## ro-1 Dynein heavy chain, cytoplasmic in Neurospora crassa [P45443]

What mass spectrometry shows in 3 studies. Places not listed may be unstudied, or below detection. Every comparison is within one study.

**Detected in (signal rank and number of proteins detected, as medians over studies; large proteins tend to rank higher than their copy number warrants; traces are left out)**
mycelium: rank 220 of 3600 (1 study)
cultured cells: rank 660 of 3200 (2 studies, 570 to 760)
conidia: rank 1600 of 3600 (1 study)